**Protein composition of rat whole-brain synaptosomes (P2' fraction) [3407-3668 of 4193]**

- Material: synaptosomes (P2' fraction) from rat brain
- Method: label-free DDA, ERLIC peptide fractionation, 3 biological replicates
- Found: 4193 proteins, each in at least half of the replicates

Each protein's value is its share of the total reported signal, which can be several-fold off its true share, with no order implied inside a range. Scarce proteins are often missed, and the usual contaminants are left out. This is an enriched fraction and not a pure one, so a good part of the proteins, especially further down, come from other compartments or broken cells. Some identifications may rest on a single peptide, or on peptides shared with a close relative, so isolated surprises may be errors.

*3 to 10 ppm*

| gene name | accession | protein |
| --- | --- | --- |
| Abcf2 | A2VD14 | Abcf2 protein |
| Acad10 | M0R6F2 | Protein Acad10 |
| Adam10 | Q10743 | Disintegrin and metalloproteinase domain-containing protein 10 |
| Adam26a | F1LMB6 | Protein Adam26a |
| Adcy3 | G3V6I2 | Adenylate cyclase 3 |
| Adcy8 | G3V6N0 | Adenylate cyclase 8, isoform CRA_a |
| Adgrf3 | D3Z8X5 | G protein-coupled receptor 113 (Predicted) |
| Ago2 | Q9QZ81 | Protein argonaute-2 |
| Ankrd28 | F1M400 | Protein Ankrd28 |
| Apba2 | O35431 | Amyloid-beta A4 precursor protein-binding family A member 2 |
| Arap1 | F1LM60 | Protein Arap1 |
| Arhgef12 | D3ZYR0 | Protein Arhgef12 |
| Armc8 | F1M943 | Protein Armc8 |
| Aspscr1 | A0A0G2JWF4 | Protein Aspscr1 |
| Ass1 | P09034 | Argininosuccinate synthase |
| Atg2a | D3ZT64 | Protein Atg2a |
| B2m | P07151 | Beta-2-microglobulin |
| Bace1 | P56819 | Beta-secretase 1 |
| Bles03 | Q566Q8 | UPF0696 protein C11orf68 homolog |
| Brinp2 | F1MA15 | BMP/retinoic acid-inducible neural-specific protein 2 |
| Brwd3 | D3Z8C5 | Protein Brwd3 |
| C1qtnf4 | F7EUJ8 | Protein C1qtnf4 |
| C5 | P08650 | Complement C5 |
| Cacng7 | P62957 | Voltage-dependent calcium channel gamma-7 subunit |
| Cad | D4A8A0 | DNA fragmentation factor subunit beta |
| Caprin1 | Q5M9G3 | Caprin-1 |
| Car10 | M0R8A5 | Protein Car10 |
| Ccdc85a | D3ZMD4 | Protein Ccdc85a |
| Cd82 | O70352 | CD82 antigen |
| Cdh8 | O54800 | Cadherin-8 |
| Cdh9 | D3ZFQ5 | Protein Cdh9 |
| Celf5 | D4A8V0 | Protein Celf5 |
| Chrm1 | P08482 | Muscarinic acetylcholine receptor M1 |
| Cmc2 | D4A471 | Protein Cmc2 |
| Cnnm3 | D4ACK7 | Protein Cnnm3 |
| Cox16 | D3Z8B0 | Protein Cox16 |
| Cox19 | D3ZIS5 | Protein Cox19 |
| Ctps2 | Q5U2N0 | CTP synthase 2 |
| Ctsa | Q6AYS3 | Carboxypeptidase |
| Cygb | Q921A4 | Cytoglobin |
| Cyp7b1 | Q63688 | 25-hydroxycholesterol 7-alpha-hydroxylase |
| Dcun1d1 | D3ZRV0 | DCN1-like protein |
| Dcun1d3 | Q4V8B2 | DCN1-like protein 3 |
| Ddi2 | Q4V8J5 | DNA-damage inducible protein 2 |
| Dgkg | P49620 | Diacylglycerol kinase gamma |
| Dgkh | D3ZSZ6 | Diacylglycerol kinase |
| Dip2a | A0A0G2KB74 | Protein Dip2a |
| Dis3l2 | D3ZIL9 | DIS3-like exonuclease 2 |
| Dmac2 | Q5I0I4 | Distal membrane-arm assembly complex protein 2 |
| Dnaaf2 | Q5FVL7 | Protein kintoun |
| Dnajb6 | Q6AYU3 | DnaJ homolog subfamily B member 6 |
| Dnajc10 | Q498R3 | DnaJ homolog subfamily C member 10 |
| Dnajc3 | Q9R0T3 | DnaJ homolog subfamily C member 3 |
| Dnajc7 | G3V8B8 | Dnajc7 protein |
| Doc2a | P70611 | Double C2-like domain-containing protein alpha |
| Dsn1 | Q4V7C0 | DSN1, MIND kinetochore complex component, homolog (S. cerevisiae) |
| Ears2 | M0RAI4 | Protein Ears2 |
| Eef1e1 | B2RYN3 | Eukaryotic translation elongation factor 1 epsilon 1 |
| Eefsec | B5DEJ5 | Eefsec protein |
| Eif3e | Q641X8 | Eukaryotic translation initiation factor 3 subunit E |
| Eif3h | Q6P9U8 | Eukaryotic translation initiation factor 3 subunit H |
| Eif3k | A0A0G2JU77 | Eukaryotic translation initiation factor 3 subunit K |
| Eif4e | P63074 | Eukaryotic translation initiation factor 4E |
| Eif4g3 | D4A554 | Eukaryotic translation initiation factor 4 gamma, 3 (Predicted), isoform CRA_a |
| Eml6 | D3ZQR6 | Protein Eml6 |
| Erlec1 | D3ZF97 | Protein Erlec1 |
| Etf1 | Q5U2Q7 | Eukaryotic peptide chain release factor subunit 1 |
| Fam210b | B2RYM8 | Protein Fam210b |
| Fam234b | D3ZWJ9 | Protein FAM234B |
| Fam45a | F1LNS2 | Protein Fam45a |
| Fam63b | D3ZWA1 | Protein Fam63b |
| Farsb | Q68FT7 | Phenylalanyl-tRNA synthetase, beta subunit |
| Fat2 | F1LPM1 | Protocadherin Fat 2 |
| Fbxo3 | D4ABP9 | F-box only protein 3 |
| Fga | P06399 | Fibrinogen alpha chain |
| Flrt2 | D3ZTV3 | Leucine-rich repeat transmembrane protein FLRT2 |
| G4 | Q6MG51 | Uncharacterized protein C6orf47 homolog |
| Ganc | D4A7G5 | Protein Ganc |
| Gatb | M0R4L6 | Glutamyl-tRNA(Gln) amidotransferase subunit B, mitochondrial |
| Gcat | A0A0G2K2Q2 | Glycine C-acetyltransferase (2-amino-3-ketobutyrate-coenzyme A ligase), isoform CRA_b |
| Gclm | P48508 | Glutamate--cysteine ligase regulatory subunit |
| Get4 | F1LXF5 | Protein Get4 |
| Ggact | Q4KM86 | Gamma-glutamylaminecyclotransferase |
| Gk5 | D3ZN47 | Protein Gk5 |
| Gnpda1 | M0RCH5 | Glucosamine-6-phosphate isomerase |
| Grip2 | A0A0H2UHH8 | Glutamate receptor-interacting protein 2 |
| Gtpbp1 | D2XV59 | GTP-binding protein 1 |
| Gys1 | A2RRU1 | Glycogen [starch] synthase, muscle |
| Hdac11 | B2GUW3 | Hdac11 protein |
| Heatr6 | A1EC95 | HEAT repeat-containing protein 6 |
| Hecw2 | D4ADD3 | Protein Hecw2 |
| Hexa | Q641X3 | Beta-hexosaminidase subunit alpha |
| Hnrnpa0 | F1M3H8 | Protein Hnrnpa0 |
| Ide | A0A0G2K7Q7 | Insulin-degrading enzyme |
| Igbp1 | O08836 | Immunoglobulin-binding protein 1 |
| Ilk | Q99J82 | Scaffold protein ILK |
| Jakmip2 | A0A0G2JT21 | Protein Jakmip2 |
| Jam3 | Q68FQ2 | Junctional adhesion molecule C |
| Kat2a | D4ACX5 | GCN5 general control of amino acid synthesis-like 2 (Yeast) (Predicted) |
| Kcna4 | G3V6L7 | Potassium voltage-gated channel subfamily A member 4 |
| Kcnj6 | A0A0G2JWH0 | G protein-activated inward rectifier potassium channel 2 |
| Kdsr | A0A0G2K4V4 | Protein Kdsr |
| Kirrel3 | A0A0G2K5L4 | Protein Kirrel3 |
| Lactb2 | Q561R9 | Endoribonuclease LACTB2 |
| Larp1 | F1M062 | Protein Larp1 |
| Lclat1 | D3ZFF4 | Protein Lclat1 |
| Lipt2 | D3Z9Z2 | Putative lipoyltransferase 2, mitochondrial |
| LOC100909836 | M0R3K2 | Glutamyl-tRNA(Gln) amidotransferase subunit C, mitochondrial |
| Lrrc40 | G3V7I7 | Protein Lrrc40 |
| Lrrtm2 | D4A7P2 | Leucine-rich repeat transmembrane neuronal protein 2 |
| Lyst | A0A0G2K5V4 | Protein Lyst |
| Lztfl1 | Q562C6 | Leucine zipper transcription factor-like protein 1 |
| Macrod2 | M0RAC8 | Mono-ADP ribosylhydrolase 2 |
| Map4k3 | A0A0G2JYP2 | Mitogen-activated protein kinase kinase kinase kinase |
| Mib2 | A0A140TAC8 | E3 ubiquitin-protein ligase MIB2 |
| Mkl1 | A0A0G2K3Y9 | Megakaryoblastic leukemia (Translocation) 1 (Predicted) |
| Mms19 | M0R6T4 | Protein Mms19 |
| Mob2 | D3ZLX3 | Protein Mob2 |
| Mpdz | O55164 | Multiple PDZ domain protein |
| Mrpl27 | D3ZTW8 | Mitochondrial ribosomal protein L27 (Predicted), isoform CRA_a |
| Mrpl32 | D4AEG6 | Mitochondrial ribosomal protein L32 (Predicted) |
| Mrps11 | D4A040 | Protein Mrps11 |
| Mterf2 | Q5XIE2 | Transcription termination factor 2, mitochondrial |
| Mtmr12 | Q5FVM6 | Myotubularin-related protein 12 |
| Mtmr6 | A0A0G2JXT6 | Phosphatidylinositol-3,5-bisphosphate 3-phosphatase MTMR6 |
| Mtpap | D3ZPN5 | PAP associated domain containing 1 (Predicted) |
| Muc5b | D3ZAU0 | Protein Muc5b |
| Myo1c | Q63355 | Unconventional myosin-Ic |
| Naglt1 | A0A0G2JSX3 | Na+ dependent glucose transporter 1, isoform CRA_b |
| Nat14 | D3ZI74 | Protein Nat14 |
| Nat8l | D3ZVU9 | N-acetylaspartate synthetase |
| Nck2 | D4A3M8 | Non-catalytic region of tyrosine kinase adaptor protein 2 (Predicted) |
| Nomo1 | D3ZSA9 | Protein Nomo1 |
| Nptx2 | F1LR84 | Neuronal pentraxin-2 |
| Nrk | F1LZB6 | Protein Nrk |
| Nt5dc2 | Q6Q0N3 | 5'-nucleotidase domain-containing protein 2 |
| Nt5e | P21588 | 5'-nucleotidase |
| Ntpcr | D4A478 | Protein Ntpcr |
| Nubpl | D3ZFQ3 | Protein Nubpl |
| Olr1091 | M0RB21 | Protein Olr1091 |
| Osbpl2 | Q5BK47 | Oxysterol-binding protein |
| Osgepl1 | Q4V7F3 | tRNA N6-adenosine threonylcarbamoyltransferase, mitochondrial |
| Otud6b | D3ZGY2 | Protein Otud6b |
| Padi2 | P20717 | Protein-arginine deiminase type-2 |
| Pcdhb5 | M0RC78 | Protein Pcdhb5 |
| Pcp2 | D3ZXP8 | Protein Pcp2 |
| Pcp4l1 | A0A0G2KBA5 | Protein Pcp4l1 |
| Pdzd11 | A0A096MJC5 | Protein Pdzd11 |
| Pdzd8 | D3ZXY2 | PDZ domain containing 8 (Predicted) |
| Pef1 | Q641Z8 | Peflin |
| Pex10 | D3ZC81 | Protein Pex10 |
| Pex5 | A0A096P6L7 | Protein LOC103690024 |
| Pfdn6 | Q6MGC4 | H2-K region expressed gene 2, rat orthologue |
| Pgap1 | Q765A7 | GPI inositol-deacylase |
| Pi4k2a | Q99M64 | Phosphatidylinositol 4-kinase type 2-alpha |
| Pik3c3 | O88763 | Phosphatidylinositol 3-kinase catalytic subunit type 3 |
| Pik3r1 | F1LNG5 | Phosphatidylinositol 3-kinase regulatory subunit alpha |
| Pikfyve | D3ZYT8 | Protein Pikfyve |
| Pkn3 | D3ZC07 | Protein Setsip |
| Pla2g6 | P97570 | 85/88 kDa calcium-independent phospholipase A2 |
| Plcd3 | D4A978 | Phosphoinositide phospholipase C |
| Plcl1 | Q62688 | Inactive phospholipase C-like protein 1 |
| Plekho2 | D3Z9K4 | Protein Plekho2 |
| Plppr3 | B3DM92 | Plasticity-related gene 2 |
| Plxnd1 | D4AA77 | Plexin D1 (Predicted) |
| Polr3d | Q4FZS9 | Polymerase (RNA) III (DNA directed) polypeptide D |
| Porcn | B0BN11 | Porcn protein |
| Ppdpf | Q5PR01 | Pancreatic progenitor cell differentiation and proliferation factor |
| Ppp1r12c | A0A0G2K4R1 | Protein Ppp1r12c |
| Prex2 | A0A0G2KA11 | Protein Prex2 |
| Prkaa1 | P54645 | 5'-AMP-activated protein kinase catalytic subunit alpha-1 |
| Prkci | F1M7Y5 | Protein kinase C iota type |
| Psd2 | D4ACB6 | Pleckstrin and Sec7 domain containing 2 (Predicted) |
| Ptcd2 | D4A9I4 | Pentatricopeptide repeat domain 2 (Predicted) |
| Ptk7 | D3ZHG3 | Protein Ptk7 |
| Ptpn1 | P20417 | Tyrosine-protein phosphatase non-receptor type 1 |
| Ptprk | A5I9F0 | Protein Ptprk |
| Ptprr | A0A0G2JYG7 | Receptor-type tyrosine-protein phosphatase R |
| Q5U2Q3 | Q5U2Q3 | Ester hydrolase C11orf54 homolog |
| Rab11fip2 | D3ZD48 | Protein Rab11fip2 |
| Rab34 | R9PXX3 | Ras-related protein Rab-34 |
| Rabif | Q08326 | Guanine nucleotide exchange factor MSS4 |
| Rb1cc1 | D3ZHK4 | Protein Rb1cc1 |
| Rbck1 | A0A0G2K9L6 | Protein kinase C-binding protein Beta15, isoform CRA_a |
| Rbsn | D3ZL11 | Protein Rbsn |
| Reps2 | A0A0G2K285 | Protein Reps2 |
| RGD1306148 | F1M446 | Protein AI314180 |
| RGD1311805 | Q5PPI8 | Protein RGD1311805 |
| RGD1564420 | F1M1B3 | Protein RGD1564420 |
| Rictor | F1M4J0 | Protein Rictor |
| Rnpc3 | Q4G055 | RNA-binding region-containing protein 3 |
| Rpe | Q3MIF0 | Protein Rpe |
| Rraga | Q63486 | Ras-related GTP-binding protein A |
| Sbds | Q5RK30 | Ribosome maturation protein SBDS |
| Sdcbp2 | Q4KLN0 | Syntenin-2 |
| Sec11a | P42667 | Signal peptidase complex catalytic subunit SEC11A |
| Serinc3 | Q5U2V2 | Protein Serinc3 |
| Sh3bgrl | B5DFD8 | SH3 domain-binding glutamic acid-rich-like protein |
| Shc3 | G3V7V0 | SHC-transforming protein 3 |
| Shroom2 | Q7TP36 | Protein Shroom2 |
| Shtn1 | A0A0G2K9C4 | Shootin-1 |
| Skor1 | P84551 | SKI family transcriptional corepressor 1 |
| Slc13a5 | Q8CJ44 | Na(+)/citrate cotransporter |
| SLC16A2 | Q8K1P8 | Monocarboxylate transporter 8 |
| Slc18a2 | A0A0G2JSJ6 | Solute carrier family 18 (Vesicular monoamine), member 2, isoform CRA_a |
| Slc25a17 | B2GUY8 | Protein Slc25a17 |
| Slc25a26 | D4A6Y6 | Protein Slc25a26 |
| Slc25a32 | B2GV53 | Protein Slc25a32 |
| Slc35g2 | Q5M7A3 | Solute carrier family 35 member G2 |
| Slc5a7 | G3V7G1 | High affinity choline transporter 1 |
| Slitrk6 | D3ZP44 | Protein Slitrk6 |
| Smarcad1 | D3Z9Z9 | SWI/SNF-related matrix-associated actin-dependent regulator of chromatin subfamily A containing DEAD/H box 1 |
| Snapin | P60192 | SNARE-associated protein Snapin |
| Snf8 | Q5RK19 | Vacuolar-sorting protein SNF8 |
| Snx32 | F1LU14 | Protein Snx32 |
| Spire1 | D3ZEX7 | Protein Spire1 |
| Spred1 | Q3C2P9 | Protein Spred1 |
| Sptbn5 | A0A0G2JY25 | Protein Sptbn5 |
| Sqstm1 | O08623 | Sequestosome-1 |
| Stard10 | Q5BJN1 | Protein Stard10 |
| Steap3 | Q5RKL5 | Metalloreductase STEAP3 |
| Stk32c | D4A3D9 | Protein Stk32c |
| Stt3a | B4F7C9 | Serine/threonine-protein kinase Chk1 |
| Stx16 | A0A0G2K528 | Protein Stx16 |
| Syt11 | O08835 | Synaptotagmin-11 |
| Tbc1d10a | Q587K3 | Potential RabGAP |
| Tbce | Q5FVQ9 | Tubulin-specific chaperone E |
| Tes | Q2LAP6 | Testin |
| Tfrc | Q99376 | Transferrin receptor protein 1 |
| Tiam2 | D3ZMS5 | Protein Tiam2 |
| Timm17a | O35092 | Mitochondrial import inner membrane translocase subunit Tim17-A |
| Tldc1 | D4A255 | Protein Tldc1 |
| Tle5 | P63003 | TLE family member 5 |
| Tm9sf3 | D3ZUD8 | Transmembrane 9 superfamily member |
| Tmem100 | Q569C0 | Transmembrane protein 100 |
| Tmem177 | Q4KM93 | Transmembrane protein 177 |
| Tmem38a | B1WBL7 | Tmem38a protein |
| Tmem69 | B1WBX2 | Protein Tmem69 |
| Tmem9 | B5DFJ7 | Protein Tmem9 |
| Tmtc1 | D4A2M3 | Protein Tmtc1 |
| Trappc11 | D3ZHI8 | Protein Trappc11 |
| Tsc2 | D3ZLW4 | Tuberin |
| Ttbk1 | D3ZAU7 | Protein Ttbk1 |
| Ttyh2 | D4A4P8 | Protein tweety homolog |
| Txndc5 | D3ZZC1 | Protein Txndc5 |
| Ubap2l | A0A0G2JYC6 | Protein Ubap2l |
| Unc5a | A0A0G2JZN2 | Netrin receptor UNC5A |
| Uqcc3 | P0CD94 | Ubiquinol-cytochrome-c reductase complex assembly factor 3 |
| Vamp4 | A0A096MJ99 | Protein Vamp4 |
| Vps35l | Q5XI83 | VPS35 endosomal protein-sorting factor-like |
| Vps36 | B1H248 | Vacuolar protein-sorting-associated protein 36 |
| Vps37b | D3ZU64 | Protein Vps37b |
| Vps54 | G3V6Z1 | Vacuolar protein sorting-associated protein 54 |
| Vsig8 | D4A7V8 | Protein Vsig8 |
| Wars2 | F1M8H2 | Protein Wars2 |
| Wdr26 | F1LTR1 | WD repeat-containing protein 26 |
| Wdr45b | Q2MCP5 | Protein Wdr45b |
| Wdr54 | D3ZX63 | WD repeat domain 54 |
| Ythdf3 | D3ZIY3 | Protein Ythdf3 |
| Zdhhc17 | E9PTT0 | Palmitoyltransferase ZDHHC17 |
| Zfyve1 | D4A3T4 | Protein Zfyve1 |
| Zfyve19 | Q499R6 | Protein Zfyve19 |